Title: Drosophila melanogaster Cat, Catalase

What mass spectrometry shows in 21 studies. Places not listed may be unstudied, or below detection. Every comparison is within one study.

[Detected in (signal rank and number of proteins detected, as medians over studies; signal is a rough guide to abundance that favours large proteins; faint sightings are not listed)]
  female reproductive tract: #52 of 1700 (1 study)
  midgut: #57 of 1400 (3 studies, 25 to 110)
  larva: #110 of 5100 (2 studies, 57 to 170)
  head: #120 of 4600 (4 studies, 77 to 230)
  testis: #140 of 5700 (1 study)
  flight muscle: #110 of 2200 (1 study)
  prepupa: #210 of 6900 (1 study)
  trachea: #69 of 700 (1 study)
  whole body: #150 of 3100 (3 studies, 120 to 160)
  S2R+ cells: #330 of 4200 (1 study)
  S2 cells: #220 of 1400 (1 study)
  S2 cells (Drosophila melanogaster with Cricket paralysis virus): #220 of 1400 (1 study)
  male accessory gland: #360 of 1500 (1 study)

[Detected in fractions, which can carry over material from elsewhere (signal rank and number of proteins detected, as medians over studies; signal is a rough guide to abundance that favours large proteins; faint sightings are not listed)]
  brain, mitochondria: #130 of 2000 (1 study)
  L2-4 cells, membranes: #420 of 3900 (1 study)
  S2 cells, lipid droplets: #620 of 4100 (1 study)
  Kc167 cells, nucleus: #690 of 3600 (1 study)
  L2-4 cells, soluble nuclear extract: #720 of 3800 (1 study)
  L2-4 cells, cytoplasm: #720 of 3300 (1 study)
  L2-4 cells, chromatin: #840 of 3400 (1 study)

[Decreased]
  fat body of third instar Drosophila melanogaster larvae; POLγ exonuclease-deficient mtDNA mutator vs tamas wild-type control: 1.8x (n=4)
  dissected guts of adult female Drosophila melanogaster; P. entomophila infection (16 h) vs uninfected: 1.8x (n=5)
  whole third instar Drosophila melanogaster larvae; POLγ exonuclease-deficient mtDNA mutator vs tamas wild-type control: 1.7x (n=4)